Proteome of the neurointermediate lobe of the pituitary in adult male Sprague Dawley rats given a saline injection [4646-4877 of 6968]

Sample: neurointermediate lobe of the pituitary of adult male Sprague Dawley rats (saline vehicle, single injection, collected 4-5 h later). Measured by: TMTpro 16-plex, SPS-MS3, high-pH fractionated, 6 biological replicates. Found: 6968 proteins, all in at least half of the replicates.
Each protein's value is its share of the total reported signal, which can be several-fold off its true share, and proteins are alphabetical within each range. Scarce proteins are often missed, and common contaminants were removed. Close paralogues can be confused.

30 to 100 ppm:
Abcd1 (ATP-binding cassette sub-family D member 1); Actr3b (Actin-related protein 3B); Agfg2 (ArfGAP with FG repeats 2); Akap5 (A kinase (PRKA) anchor protein 5); Apom (Apolipoprotein M); Arg1 (Arginase-1); Cacna1b (Voltage-dependent N-type calcium channel subunit alpha); Casp6 (Caspase-6); Ccdc28a (Coiled-coil domain-containing 28A); Cd38 (ADP-ribosyl cyclase/cyclic ADP-ribose hydrolase 1); Cdcp1 (CUB domain-containing protein 1); Cdh19 (Cadherin 19); Cfap20 (Cilia- and flagella-associated protein 20); Ciao1 (Probable cytosolic iron-sulfur protein assembly protein CIAO1); Clvs1 (Clavesin-1); Cndp1 (Beta-Ala-His dipeptidase); Coil (Coilin); Cox15 (COX15 homolog, cytochrome c oxidase assembly protein (Yeast), isoform CRA_a); Cpne2 (Copine 2); Crebbp (Histone acetyltransferase); Cstf1 (Cleavage stimulation factor subunit 1); Ctif (CBP80/20-dependent translation initiation factor); Cyld (Ubiquitin carboxyl-terminal hydrolase CYLD); Dennd5a (DENN domain-containing protein 5A); Diras1 (DIRAS family GTPase 1).
Dnajb14 (DnaJ heat shock protein family (Hsp40) member B14); Ebna1bp2 (EBNA1-binding protein 2); Eef1akmt2 (EEF1A lysine methyltransferase 2); Efemp1 (EGF-containing fibulin-like extracellular matrix protein 1); Egfr (Receptor protein-tyrosine kinase); Emg1 (EMG1 N1-specific pseudouridine methyltransferase); Exosc5 (Exosome component 5); Fez1 (Fasciculation and elongation protein zeta-1); Fkbp1a (Peptidyl-prolyl cis-trans isomerase FKBP1A); Fndc3b (Fibronectin type III domain-containing 3B); Glyctk (Glycerate kinase); Grm3 (Metabotropic glutamate receptor 3); Gypc (Glycophorin-C); Hddc2 (5'-deoxynucleotidase HDDC2); Hdhd3 (Haloacid dehalogenase-like hydrolase domain-containing protein 3); Hs2st1 (Heparan sulfate 2-O-sulfotransferase 1); Htatip2 (HIV-1 Tat interactive protein 2); Ints13 (Integrator complex subunit 13); Isy1 (Pre-mRNA-splicing factor ISY1 homolog); Itgam (Integrin alpha M); Kbtbd2 (Kelch repeat and BTB (POZ) domain containing 2 (Predicted), isoform CRA_a); Kyat3 (Kynurenine aminotransferase III, isoform CRA_a); Leo1 (RNA polymerase-associated protein LEO1); Lhpp (Phospholysine phosphohistidine inorganic pyrophosphate phosphatase); LOC100360316 (High mobility group nucleosomal binding domain 2).
LOC291863 (Carboxylic ester hydrolase); Map2k5 (Dual specificity mitogen-activated protein kinase kinase 5); Map4k2 (Mitogen-activated protein kinase kinase kinase kinase 2); Map7 (Microtubule-associated protein 7); March5 (Membrane-associated ring-CH-type finger 5); Mcm3ap (Minichromosome maintenance complex component 3-associated protein); Mea1 (Male-enhanced antigen 1); Meak7 (MTOR-associated protein, eak-7 homolog); Mfap2 (Microfibril-associated protein 2); Mgat3 (Beta-1,4-mannosyl-glycoprotein 4-beta-N-acetylglucosaminyltransferase); MGC108823 (Interferon-gamma-inducible GTPase Ifgga3 protein); Micall1 (MICAL-like protein 1); Micu2 (Calcium uptake protein 2, mitochondrial); Mmgt1 (ER membrane protein complex subunit 5); Mrpl22 (Large ribosomal subunit protein uL22m); Mrps17 (Mitochondrial ribosomal protein S17); Noc2l (Nucleolar complex protein 2 homolog); Npc1 (NPC intracellular cholesterol transporter 1); Npl (N-acetylneuraminate lyase); Nradd (Death domain-containing membrane protein NRADD); Nrp1 (Neuropilin-1); Nsd3 (Nuclear receptor-binding SET domain protein 3); Nup37 (Nucleoporin 37); Pcif1 (Phosphorylated CTD-interacting factor 1); Phactr2 (Phosphatase and actin regulator 2).
Pik3ca (Phosphatidylinositol 4,5-bisphosphate 3-kinase catalytic subunit alpha isoform); Pisd (Phosphatidylserine decarboxylase proenzyme, mitochondrial); Pla2g6 (85/88 kDa calcium-independent phospholipase A2); Pnkp (Polynucleotide kinase 3'-phosphatase); Ppfia4 (Liprin-alpha-4); Ppp1r14b (Protein phosphatase 1 regulatory subunit 14B); Prdm1 (PR domain zinc finger protein 1); Prkaa2 (5'-AMP-activated protein kinase catalytic subunit alpha-2); Ptgds (Prostaglandin-H2 D-isomerase); Qtrt2 (Queuine tRNA-ribosyltransferase accessory subunit 2); Rflnb (Refilin-B); Rnf113a2 (Ring finger protein 113A2); Rnf114 (E3 ubiquitin-protein ligase RNF114); Rp2 (Protein XRP2); Rpe (Ribulose-5-phosphate-3-epimerase); Rpl22l1 (RCG41580, isoform CRA_a); Rps28 (Small ribosomal subunit protein eS28); Rsrc2 (Arginine/serine-rich coiled-coil protein 2); Serinc3 (Serine incorporator 3); Sharpin (Sharpin); Sipa1l1 (Signal-induced proliferation-associated 1-like protein 1); Slc4a7 (Sodium bicarbonate cotransporter 3); Snrk (SNF-related serine/threonine-protein kinase); Sowahc (Sosondowah ankyrin repeat domain family member C); Sp3 (Sp3 transcription factor).
Stard7 (StAR-related lipid transfer domain-containing 7); Stk38 (Serine/threonine kinase 38); Stx6 (Syntaxin-6); Sugp2 (SURP and G patch domain-containing 2); Tax1bp3 (Tax1-binding protein 3); Tbl3 (Transducin beta-like protein 3); Tex10 (Testis expressed gene 10 (Predicted)); Tex264 (Testis expressed gene 264 homolog (Mouse), isoform CRA_a); Tm9sf1 (Transmembrane 9 superfamily member 1); Tmed3 (Transmembrane emp24 domain-containing protein 3); Tmem11 (Transmembrane protein 11, mitochondrial); Tmem231 (Transmembrane protein 231); Tmem259 (Transmembrane protein 259); Tmf1 (RCG56136, isoform CRA_a); Tnrc6b (Trinucleotide repeat-containing adaptor 6B); Ttc3 (E3 ubiquitin-protein ligase TTC3); Tuba8 (Tubulin alpha-8 chain); Uqcrq (Cytochrome b-c1 complex subunit 8); Usp35 (Ubiquitin-specific peptidase 35); Utp3 (Something about silencing protein 10); Vamp8 (Vesicle-associated membrane protein 8); Wdr81 (WD repeat-containing protein 81); Xpo4 (Exportin 4); Ythdc2 (YTH domain-containing 2); Ythdf2 (YTH N(6)-methyladenosine RNA-binding protein 2).
Zcchc17 (Similar to PS1D protein (Predicted)); Zfp330 (Zinc finger protein 330).

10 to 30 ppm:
Aacs (Acetoacetyl-CoA synthetase); Agap3 (ArfGAP with GTPase domain, ankyrin repeat and PH domain 3); Anapc5 (Anaphase-promoting complex subunit 5); Ankrd28 (Ankyrin repeat domain 28); Arf2 (ADP-ribosylation factor 2); Atf2 (Cyclic AMP-dependent transcription factor ATF-2); Bbs4 (Bardet-Biedl syndrome 4); Bcar1 (Breast cancer anti-estrogen resistance protein 1); Bmp2k (BMP-2-inducible kinase).
Bola2-ps1 (BolA family member 2, pseudogene 1); Cacnb1 (Voltage-dependent L-type calcium channel subunit beta-1); Carhsp1 (Calcium-regulated heat stable protein 1); Ccdc25 (Coiled-coil domain-containing protein 25); Chst12 (Carbohydrate sulfotransferase); Cldnd1 (Claudin domain containing 1, isoform CRA_b); Creb1 (Cyclic AMP-responsive element-binding protein 1); Crip1 (Cysteine-rich protein 1); Csrp2 (Cysteine and glycine-rich protein 2).
Cttnbp2nl (CTTNBP2 N-terminal like (Predicted), isoform CRA_a); Dmac2l (ATP synthase subunit s, mitochondrial); Dock3 (Dedicator of cyto-kinesis 3); Ebag9 (Receptor-binding cancer antigen-expressed on SiSo cells); Exog (Endonuclease G-like 1 (Predicted), isoform CRA_d); F13b (Coagulation factor XIII B chain); Fam210a (Protein FAM210A); Fam234b (Protein FAM234B); Fbln5 (Fibulin-5).
Gbp6 (Guanylate-binding protein family member 6); Gid8; Gle1 (mRNA export factor GLE1); Gnpat (Dihydroxyacetone phosphate acyltransferase); Grk3 (G protein-coupled receptor kinase); Gspt2 (G1 to S phase transition 2); Gstm4 (Glutathione S-transferase Mu 4); Hfe (Hereditary hemochromatosis protein homolog); Hsf1 (Heat shock transcription factor 1).
Ikbkb (I-kappa-B kinase); Inpp5d (Phosphatidylinositol-3,4,5-trisphosphate 5-phosphatase); Kpna1 (Importin subunit alpha-5); Krr1 (KRR1, small subunit processome component homolog); Lamtor2 (Late endosomal/lysosomal adaptor, MAPK and MTOR activator 2); Lig4 (DNA ligase); LOC100910755 (RUN and FYVE domain-containing 2); Lrrc4b (Leucine-rich repeat-containing protein 4B); Lsm6 (RCG51654, isoform CRA_a).
Mast1 (Microtubule-associated serine/threonine-protein kinase 1); Megf9 (EGF-like-domain, multiple 5 (Predicted)); Mettl27 (Methyltransferase-like 27); Mindy1 (Ubiquitin carboxyl-terminal hydrolase MINDY-1); Mrps30 (Mitochondrial ribosomal protein S30); Mrps5 (Mitochondrial ribosomal protein S5); Mrrf (Ribosome-recycling factor, mitochondrial); Msrb2 (Methionine-R-sulfoxide reductase B2, mitochondrial); Mt2 (Metallothionein-2).
Mtcl1 (Microtubule crosslinking factor 1); Mtmr2 (Myotubularin-related protein 2); Mustn1 (Musculoskeletal embryonic nuclear protein 1); NEWGENE_1309147 (Optic atrophy 3 (autosomal recessive, with chorea and spastic paraplegia)); Nkiras2 (NFKB inhibitor interacting Ras-like protein 2 (Predicted), isoform CRA_a); Nptx1 (Neuronal pentraxin-1); Nup188 (Nucleoporin 188); Nup85 (Nuclear pore complex protein Nup85); Osbpl7 (Oxysterol-binding protein).
P80349 (Fuctinin-3); Pde10a (cAMP and cAMP-inhibited cGMP 3',5'-cyclic phosphodiesterase 10A); Pik3cb (Phosphatidylinositol 4,5-bisphosphate 3-kinase catalytic subunit beta isoform); Pithd1 (PITH domain-containing 1); Plcd3 (Phospholipase C, delta 3); Ppp1r16a (Protein phosphatase 1, regulatory subunit 16A); Praf2 (PRA1 family protein); Prkab2 (5'-AMP-activated protein kinase subunit beta-2); Ptpn2 (Tyrosine-protein phosphatase non-receptor type 2).
Pym1 (PYM homolog 1, exon junction complex-associated factor); Rbms2 (RNA-binding motif, single stranded-interacting protein 2); RGD1306556 (KIAA1671 homolog); RGD1311526_predicted (EEF1A lysine and N-terminal methyltransferase); Rgs3 (Regulator of G-protein-signaling 3); Rnf146 (E3 ubiquitin-protein ligase); Rpa2 (Replication protein A 32 kDa subunit); Scamp5 (Secretory carrier-associated membrane protein); Scaper (S-phase cyclin A-associated protein in the ER).
Scn3a (Sodium channel protein type 3 subunit alpha); Sdhc (Succinate dehydrogenase cytochrome b560 subunit, mitochondrial); Shoc2 (Leucine-rich repeat protein SHOC-2); Slc39a6 (Zinc transporter ZIP6); Slc9a7 (Solute carrier family 9 member A7); Smpd4 (Sphingomyelin phosphodiesterase 4); Spats2l (SPATS2-like protein); Sqle (Squalene monooxygenase); Srsf3 (RCG61099, isoform CRA_b).
Ssna1 (SS nuclear autoantigen 1); Stk10 (Non-specific serine/threonine protein kinase); Tdrd3 (Tudor domain-containing protein 3); Timm8a (Mitochondrial import inner membrane translocase subunit Tim8 A); Tmem132e (Transmembrane protein 132E); Tmem165 (Putative divalent cation/proton antiporter TMEM165); Tpcn1 (Two pore calcium channel protein 1); Tph2 (Tryptophan 5-hydroxylase 2); Tprkb (EKC/KEOPS complex subunit Tprkb).
Tusc3 (Tumor suppressor candidate 3); Txnip (Thioredoxin-interacting protein); Utp11 (U3 small nucleolar RNA-associated protein 11); Yes1 (Tyrosine-protein kinase); Zfp92 (Zinc finger protein 92); Zfyve19 (Zinc finger FYVE-type-containing 19).